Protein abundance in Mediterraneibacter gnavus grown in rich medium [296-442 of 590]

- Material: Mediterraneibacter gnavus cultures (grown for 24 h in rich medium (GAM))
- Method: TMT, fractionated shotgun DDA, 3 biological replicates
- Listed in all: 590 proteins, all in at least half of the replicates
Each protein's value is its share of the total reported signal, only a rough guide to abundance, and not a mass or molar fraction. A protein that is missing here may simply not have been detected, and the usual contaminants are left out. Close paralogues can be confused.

{"Gene": "pepD", "Accession": "A7B2U0", "Protein": "Xaa-His dipeptidase", "Amount (%)": 0.025}
{"Gene": "RUMGNA_03467", "Accession": "A7B7A1", "Protein": "ABC transporter, ATP-binding protein", "Amount (%)": 0.025}
{"Gene": "RUMGNA_01824", "Accession": "A7B2P6", "Protein": "Galactowaldenase", "Amount (%)": 0.025}
{"Gene": "infC", "Accession": "A7AZA0", "Protein": "Translation initiation factor IF-3", "Amount (%)": 0.025}
{"Gene": "pepT", "Accession": "A7AY10", "Protein": "tripeptide aminopeptidase", "Amount (%)": 0.025}
{"Gene": "hydG", "Accession": "A7B586", "Protein": "Iron-only hydrogenase maturation rSAM protein HydG", "Amount (%)": 0.025}
{"Gene": "glnS", "Accession": "A7AZC6", "Protein": "Glutamine--tRNA ligase", "Amount (%)": 0.024}
{"Gene": "RUMGNA_02489", "Accession": "A7B4K5", "Protein": "DAK2 domain fusion protein YloV", "Amount (%)": 0.024}
{"Gene": "RUMGNA_00077", "Accession": "A7AXR5", "Protein": "YgiT-type zinc finger domain protein", "Amount (%)": 0.024}
{"Gene": "glmS", "Accession": "A7B7E5", "Protein": "Glutamine--fructose-6-phosphate aminotransferase [isomerizing]", "Amount (%)": 0.023}
{"Gene": "RUMGNA_00602", "Accession": "A7AZ86", "Protein": "GTP cyclohydrolase 1 type 2 homolog", "Amount (%)": 0.023}
{"Gene": "grpE", "Accession": "A7AYQ1", "Protein": "Protein GrpE", "Amount (%)": 0.023}
{"Gene": "add", "Accession": "A7B4Q9", "Protein": "Adenosine deaminase", "Amount (%)": 0.022}
{"Gene": "RUMGNA_00942", "Accession": "A7B066", "Protein": "CARDB domain-containing protein", "Amount (%)": 0.022}
{"Gene": "rnj", "Accession": "A7B397", "Protein": "Ribonuclease J", "Amount (%)": 0.021}
{"Gene": "RUMGNA_00865", "Accession": "A7AZZ1", "Protein": "Uncharacterized protein", "Amount (%)": 0.021}
{"Gene": "RUMGNA_01751", "Accession": "A7B2H3", "Protein": "Transcriptional regulator, Rrf2 family", "Amount (%)": 0.021}
{"Gene": "glmM", "Accession": "A7B233", "Protein": "Phosphoglucosamine mutase", "Amount (%)": 0.021}
{"Gene": "RUMGNA_00953", "Accession": "A7B077", "Protein": "Pyridine nucleotide-disulfide oxidoreductase", "Amount (%)": 0.021}
{"Gene": "RUMGNA_00869", "Accession": "A7AZZ5", "Protein": "RNA-binding S4 domain-containing protein", "Amount (%)": 0.021}
{"Gene": "RUMGNA_02740", "Accession": "A7B5A4", "Protein": "XRE family transcriptional regulator", "Amount (%)": 0.021}
{"Gene": "ilvA", "Accession": "A7B5M1", "Protein": "L-threonine dehydratase catabolic TdcB", "Amount (%)": 0.02}
{"Gene": "RUMGNA_00656", "Accession": "A7AZD9", "Protein": "RNA methyltransferase, TrmH family, group 3", "Amount (%)": 0.02}
{"Gene": "purE", "Accession": "A7B4S3", "Protein": "N5-carboxyaminoimidazole ribonucleotide mutase", "Amount (%)": 0.02}
{"Gene": "RUMGNA_03577", "Accession": "A7B7L1", "Protein": "DNA-binding helix-turn-helix protein", "Amount (%)": 0.02}
{"Gene": "RUMGNA_01046", "Accession": "A7B0H0", "Protein": "Mannitol dehydrogenase domain protein", "Amount (%)": 0.02}
{"Gene": "rnfC", "Accession": "A7AYI8", "Protein": "Ion-translocating oxidoreductase complex subunit C", "Amount (%)": 0.02}
{"Gene": "fabHA", "Accession": "A7B268", "Protein": "Beta-ketoacyl-[acyl-carrier-protein] synthase III", "Amount (%)": 0.019}
{"Gene": "RUMGNA_00402", "Accession": "A7AYN7", "Protein": "inorganic diphosphatase", "Amount (%)": 0.019}
{"Gene": "RUMGNA_00833", "Accession": "A7AZV9", "Protein": "L-fucose isomerase C-terminal domain-containing protein", "Amount (%)": 0.019}
{"Gene": "rsmH", "Accession": "A7B6P3", "Protein": "Ribosomal RNA small subunit methyltransferase H", "Amount (%)": 0.018}
{"Gene": "RUMGNA_01022", "Accession": "A7B0E6", "Protein": "Aldehyde dehydrogenase (NAD) family protein", "Amount (%)": 0.018}
{"Gene": "RUMGNA_00571", "Accession": "A7AZ55", "Protein": "Uncharacterized protein", "Amount (%)": 0.018}
{"Gene": "RUMGNA_00570", "Accession": "A7AZ54", "Protein": "O-acetylhomoserine aminocarboxypropyltransferase/cysteine synthase", "Amount (%)": 0.018}
{"Gene": "ychF", "Accession": "A7B7A9", "Protein": "Ribosome-binding ATPase YchF", "Amount (%)": 0.018}
{"Gene": "ispF", "Accession": "A7AZE4", "Protein": "2-C-methyl-D-erythritol 2,4-cyclodiphosphate synthase", "Amount (%)": 0.018}
{"Gene": "RUMGNA_01090", "Accession": "A7B0L4", "Protein": "Na/Pi-cotransporter II-like protein", "Amount (%)": 0.018}
{"Gene": "glgP", "Accession": "A7B6J8", "Protein": "Alpha-1,4 glucan phosphorylase", "Amount (%)": 0.018}
{"Gene": "RUMGNA_02646", "Accession": "A7B509", "Protein": "Solute-binding protein family 3/N-terminal domain-containing protein", "Amount (%)": 0.018}
{"Gene": "RUMGNA_01279", "Accession": "A7B153", "Protein": "Single-stranded DNA-binding protein", "Amount (%)": 0.017}
{"Gene": "pfp", "Accession": "A7B5Q6", "Protein": "Pyrophosphate--fructose 6-phosphate 1-phosphotransferase", "Amount (%)": 0.017}
{"Gene": "RUMGNA_00665", "Accession": "A7AZE6", "Protein": "Thermophilic metalloprotease (M29)", "Amount (%)": 0.017}
{"Gene": "RUMGNA_01735", "Accession": "A7B2F7", "Protein": "NAD(P)-dependent oxidoreductase", "Amount (%)": 0.017}
{"Gene": "obg", "Accession": "A7B301", "Protein": "GTPase Obg", "Amount (%)": 0.017}
{"Gene": "RUMGNA_00863", "Accession": "A7AZY9", "Protein": "Hydrolyase, tartrate beta subunit/fumarate domain protein, Fe-S type", "Amount (%)": 0.017}
{"Gene": "cbiK", "Accession": "A7B6X5", "Protein": "Cobalt chelatase (CbiK)", "Amount (%)": 0.017}
{"Gene": "atpG", "Accession": "A7B2K1", "Protein": "ATP synthase gamma chain", "Amount (%)": 0.017}
{"Gene": "xpt", "Accession": "A7B5V4", "Protein": "Xanthine phosphoribosyltransferase", "Amount (%)": 0.017}
{"Gene": "RUMGNA_03513", "Accession": "A7B7E7", "Protein": "Cell envelope-like function transcriptional attenuator common domain protein", "Amount (%)": 0.017}
{"Gene": "RUMGNA_03578", "Accession": "A7B7L2", "Protein": "Aspartokinase", "Amount (%)": 0.017}
{"Gene": "murB", "Accession": "A7B239", "Protein": "UDP-N-acetylenolpyruvoylglucosamine reductase", "Amount (%)": 0.016}
{"Gene": "murA", "Accession": "A7B5E1", "Protein": "UDP-N-acetylglucosamine 1-carboxyvinyltransferase", "Amount (%)": 0.016}
{"Gene": "RUMGNA_03549", "Accession": "A7B7I3", "Protein": "Rubredoxin", "Amount (%)": 0.016}
{"Gene": "RUMGNA_02535", "Accession": "A7B4Q1", "Protein": "Putative L-ribulose-5-phosphate 4-epimerase", "Amount (%)": 0.015}
{"Gene": "murD", "Accession": "A7B6P8", "Protein": "UDP-N-acetylmuramoylalanine--D-glutamate ligase", "Amount (%)": 0.015}
{"Gene": "hisC", "Accession": "A7AYL2", "Protein": "Histidinol-phosphate aminotransferase", "Amount (%)": 0.015}
{"Gene": "rpmB", "Accession": "A7B4K8", "Protein": "Large ribosomal subunit protein bL28", "Amount (%)": 0.015}
{"Gene": "RUMGNA_00979", "Accession": "A7B0A3", "Protein": "Tetratricopeptide repeat protein", "Amount (%)": 0.015}
{"Gene": "RUMGNA_00680", "Accession": "A7AZF7", "Protein": "tRNA threonylcarbamoyladenosine biosynthesis protein TsaE", "Amount (%)": 0.015}
{"Gene": "argS", "Accession": "A7B3I0", "Protein": "Arginine--tRNA ligase", "Amount (%)": 0.015}
{"Gene": "argF", "Accession": "A7B5F0", "Protein": "Ornithine carbamoyltransferase", "Amount (%)": 0.015}
{"Gene": "hisS", "Accession": "A7B739", "Protein": "Histidine--tRNA ligase", "Amount (%)": 0.014}
{"Gene": "RUMGNA_02687", "Accession": "A7B550", "Protein": "HD domain protein", "Amount (%)": 0.014}
{"Gene": "mtnN", "Accession": "A7B2S3", "Protein": "adenosylhomocysteine nucleosidase", "Amount (%)": 0.014}
{"Gene": "dpaL", "Accession": "A7B3N0", "Protein": "Diaminopropionate ammonia-lyase", "Amount (%)": 0.014}
{"Gene": "rbsK", "Accession": "A7B2I8", "Protein": "Ribokinase", "Amount (%)": 0.014}
{"Gene": "coaX", "Accession": "A7B5X7", "Protein": "Type III pantothenate kinase", "Amount (%)": 0.014}
{"Gene": "RUMGNA_02159", "Accession": "A7B3M9", "Protein": "Putative selenium metabolism hydrolase", "Amount (%)": 0.014}
{"Gene": "RUMGNA_00967", "Accession": "A7B091", "Protein": "Carbohydrate-binding protein", "Amount (%)": 0.014}
{"Gene": "def", "Accession": "A7B7D0", "Protein": "Peptide deformylase", "Amount (%)": 0.014}
{"Gene": "RUMGNA_00883", "Accession": "A7B009", "Protein": "CobQ/CobB/MinD/ParA nucleotide binding domain protein", "Amount (%)": 0.014}
{"Gene": "RUMGNA_00354", "Accession": "A7AYI9", "Protein": "Phosphoribosylformylglycinamidine synthase", "Amount (%)": 0.014}
{"Gene": "ygeW", "Accession": "A7B3M8", "Protein": "Putative carbamoyltransferase YgeW", "Amount (%)": 0.014}
{"Gene": "pheS", "Accession": "A7B6Z1", "Protein": "Phenylalanine--tRNA ligase alpha subunit", "Amount (%)": 0.013}
{"Gene": "RUMGNA_03490", "Accession": "A7B7C4", "Protein": "non-specific serine/threonine protein kinase", "Amount (%)": 0.013}
{"Gene": "plsX", "Accession": "A7B5M6", "Protein": "Phosphate acyltransferase", "Amount (%)": 0.013}
{"Gene": "RUMGNA_03445", "Accession": "A7B779", "Protein": "Pyridine nucleotide-disulfide oxidoreductase", "Amount (%)": 0.013}
{"Gene": "RUMGNA_03190", "Accession": "A7B6H7", "Protein": "Sua5/YciO/YrdC/YwlC family protein", "Amount (%)": 0.013}
{"Gene": "RUMGNA_00681", "Accession": "A7AZF9", "Protein": "AICARFT/IMPCHase bienzyme", "Amount (%)": 0.013}
{"Gene": "RUMGNA_02552", "Accession": "A7B4R8", "Protein": "ABC transporter, ATP-binding protein", "Amount (%)": 0.013}
{"Gene": "minD", "Accession": "A7B2W8", "Protein": "Septum site-determining protein MinD", "Amount (%)": 0.012}
{"Gene": "glgD", "Accession": "A7B204", "Protein": "Glucose-1-phosphate adenylyltransferase, GlgD subunit", "Amount (%)": 0.012}
{"Gene": "RUMGNA_01067", "Accession": "A7B0J1", "Protein": "Uncharacterized protein", "Amount (%)": 0.012}
{"Gene": "RUMGNA_00146", "Accession": "A7AXY1", "Protein": "PucR family transcriptional regulator", "Amount (%)": 0.012}
{"Gene": "galK", "Accession": "A7AYN4", "Protein": "Galactokinase", "Amount (%)": 0.012}
{"Gene": "RUMGNA_01343", "Accession": "A7B1B7", "Protein": "S1 RNA binding domain protein", "Amount (%)": 0.012}
{"Gene": "cadA", "Accession": "A7B099", "Protein": "Cadmium-exporting ATPase", "Amount (%)": 0.012}
{"Gene": "RUMGNA_02698", "Accession": "A7B561", "Protein": "ABC transporter, solute-binding protein", "Amount (%)": 0.012}
{"Gene": "RUMGNA_03148", "Accession": "A7B6D5", "Protein": "Phenylhydantoinase", "Amount (%)": 0.012}
{"Gene": "RUMGNA_03779", "Accession": "A7B863", "Protein": "TrpR family protein YerC/YecD", "Amount (%)": 0.012}
{"Gene": "RUMGNA_02780", "Accession": "A7B5E2", "Protein": "Bacterial capsule synthesis protein", "Amount (%)": 0.012}
{"Gene": "RUMGNA_00347", "Accession": "A7AYI2", "Protein": "Creatinase", "Amount (%)": 0.011}
{"Gene": "RUMGNA_02695", "Accession": "A7B558", "Protein": "2,7-anhydro-N-acetylneuraminate hydratase", "Amount (%)": 0.011}
{"Gene": "yedF", "Accession": "A7B7N4", "Protein": "Selenium metabolism protein YedF", "Amount (%)": 0.011}
{"Gene": "ilvN", "Accession": "A7B366", "Protein": "Acetolactate synthase small subunit", "Amount (%)": 0.011}
{"Gene": "nadE", "Accession": "A7B7X2", "Protein": "Glutamine-dependent NAD(+) synthetase", "Amount (%)": 0.011}
{"Gene": "RUMGNA_03014", "Accession": "A7B603", "Protein": "Inosine-uridine preferring nucleoside hydrolase", "Amount (%)": 0.011}
{"Gene": "rpe", "Accession": "A7B7C2", "Protein": "Ribulose-phosphate 3-epimerase", "Amount (%)": 0.011}
{"Gene": "RUMGNA_03444", "Accession": "A7B778", "Protein": "DUF1667 domain-containing protein", "Amount (%)": 0.011}
{"Gene": "rex", "Accession": "A7AZ63", "Protein": "Redox-sensing transcriptional repressor Rex", "Amount (%)": 0.011}
{"Gene": "RUMGNA_01800", "Accession": "A7B2M2", "Protein": "Aldose 1-epimerase", "Amount (%)": 0.011}
{"Gene": "RUMGNA_01239", "Accession": "A7B113", "Protein": "UbiC transcription regulator-associated domain protein", "Amount (%)": 0.011}
{"Gene": "RUMGNA_03820", "Accession": "A7B8A4", "Protein": "Ribosomal protein L7Ae", "Amount (%)": 0.011}
{"Gene": "RUMGNA_03726", "Accession": "A7B810", "Protein": "Type I-C CRISPR-associated protein Cas7/Csd2", "Amount (%)": 0.011}
{"Gene": "acpP", "Accession": "A7B269", "Protein": "Acyl carrier protein", "Amount (%)": 0.01}
{"Gene": "RUMGNA_02500", "Accession": "A7B4L6", "Protein": "Cell division protein ZapA", "Amount (%)": 0.01}
{"Gene": "nrdG", "Accession": "A7AZA6", "Protein": "Anaerobic ribonucleoside-triphosphate reductase-activating protein", "Amount (%)": 0.01}
{"Gene": "RUMGNA_03145", "Accession": "A7B6D2", "Protein": "CobQ/CobB/MinD/ParA nucleotide binding domain-containing protein", "Amount (%)": 0.01}
{"Gene": "RUMGNA_02416", "Accession": "A7B4D2", "Protein": "Uncharacterized protein", "Amount (%)": 0.01}
{"Gene": "RUMGNA_03399", "Accession": "A7B734", "Protein": "Homoserine dehydrogenase", "Amount (%)": 0.01}
{"Gene": "proS", "Accession": "A7B212", "Protein": "Proline--tRNA ligase", "Amount (%)": 0.01}
{"Gene": "RUMGNA_00567", "Accession": "A7AZ51", "Protein": "FtsK/SpoIIIE family protein", "Amount (%)": 0.01}
{"Gene": "RUMGNA_00267", "Accession": "A7AYA2", "Protein": "Asp23/Gls24 family envelope stress response protein", "Amount (%)": 0.0099}
{"Gene": "RUMGNA_02882", "Accession": "A7B5P3", "Protein": "Putative ATP synthase, subunit E", "Amount (%)": 0.0099}
{"Gene": "RUMGNA_03151", "Accession": "A7B6D8", "Protein": "Citrate synthase", "Amount (%)": 0.0098}
{"Gene": "ppk", "Accession": "A7B2F4", "Protein": "Polyphosphate kinase", "Amount (%)": 0.0097}
{"Gene": "prfA", "Accession": "A7AYM1", "Protein": "Peptide chain release factor 1", "Amount (%)": 0.0096}
{"Gene": "RUMGNA_00594", "Accession": "A7AZ78", "Protein": "ErfK/YbiS/YcfS/YnhG", "Amount (%)": 0.0096}
{"Gene": "RUMGNA_01648", "Accession": "A7B270", "Protein": "Putative enoyl-[acyl-carrier-protein] reductase II", "Amount (%)": 0.0096}
{"Gene": "RUMGNA_01534", "Accession": "A7B1V8", "Protein": "PTS system sorbose subfamily IIB component", "Amount (%)": 0.0095}
{"Gene": "rpiB", "Accession": "A7B230", "Protein": "Ribose-5-phosphate isomerase B", "Amount (%)": 0.0093}
{"Gene": "asnA", "Accession": "A7B0W6", "Protein": "Aspartate--ammonia ligase", "Amount (%)": 0.0092}
{"Gene": "polA", "Accession": "A7AZ05", "Protein": "DNA polymerase I", "Amount (%)": 0.009}
{"Gene": "RUMGNA_03579", "Accession": "A7B7L3", "Protein": "Putative homoserine kinase", "Amount (%)": 0.009}
{"Gene": "RUMGNA_01669", "Accession": "A7B291", "Protein": "Glycogen debranching protein", "Amount (%)": 0.0088}
{"Gene": "pyn", "Accession": "A7B4R5", "Protein": "Pyrimidine-nucleoside phosphorylase", "Amount (%)": 0.0087}
{"Gene": "proB", "Accession": "A7B4A0", "Protein": "Glutamate 5-kinase", "Amount (%)": 0.0087}
{"Gene": "RUMGNA_01069", "Accession": "A7B0J3", "Protein": "Carbohydrate kinase, FGGY family protein", "Amount (%)": 0.0086}
{"Gene": "RUMGNA_01031", "Accession": "A7B0F5", "Protein": "BMC domain protein", "Amount (%)": 0.0085}
{"Gene": "RUMGNA_03616", "Accession": "A7B7Q0", "Protein": "ABC transporter, solute-binding protein", "Amount (%)": 0.0085}
{"Gene": "RUMGNA_00035", "Accession": "A7AXM3", "Protein": "Uncharacterized protein", "Amount (%)": 0.0085}
{"Gene": "mgtA", "Accession": "A7B310", "Protein": "Magnesium-transporting ATPase, P-type 1", "Amount (%)": 0.0084}
{"Gene": "moaC", "Accession": "A7B383", "Protein": "Cyclic pyranopterin monophosphate synthase", "Amount (%)": 0.0084}
{"Gene": "proC", "Accession": "A7B589", "Protein": "Pyrroline-5-carboxylate reductase", "Amount (%)": 0.0082}
{"Gene": "atpE", "Accession": "A7B5C2", "Protein": "V-type proton ATPase subunit E", "Amount (%)": 0.0081}
{"Gene": "RUMGNA_01821", "Accession": "A7B2P3", "Protein": "UDP-N-acetylglucosamine 2-epimerase", "Amount (%)": 0.0081}
{"Gene": "khpB", "Accession": "A7B003", "Protein": "RNA-binding protein KhpB", "Amount (%)": 0.0081}
{"Gene": "RUMGNA_00378", "Accession": "A7AYL3", "Protein": "Aminotransferase", "Amount (%)": 0.008}
{"Gene": "RUMGNA_03858", "Accession": "A7B8D6", "Protein": "DNA polymerase III subunit delta'", "Amount (%)": 0.008}
{"Gene": "RUMGNA_01719", "Accession": "A7B2E1", "Protein": "Putative glutamate--tRNA ligase", "Amount (%)": 0.008}
{"Gene": "atpH", "Accession": "A7B2K3", "Protein": "ATP synthase subunit delta", "Amount (%)": 0.008}
{"Gene": "RUMGNA_01286", "Accession": "A7B160", "Protein": "Periplasmic binding protein domain-containing protein", "Amount (%)": 0.0079}
{"Gene": "RUMGNA_03085", "Accession": "A7B674", "Protein": "Nucleoid-associated protein RUMGNA_03085", "Amount (%)": 0.0079}
{"Gene": "luxS", "Accession": "A7B2E8", "Protein": "S-ribosylhomocysteine lyase", "Amount (%)": 0.0078}
{"Gene": "recA", "Accession": "A7B2G7", "Protein": "Protein RecA", "Amount (%)": 0.0078}
{"Gene": "alr", "Accession": "A7AZ61", "Protein": "Alanine racemase", "Amount (%)": 0.0077}
{"Gene": "RUMGNA_03015", "Accession": "A7B604", "Protein": "Transporter, major facilitator family protein", "Amount (%)": 0.0077}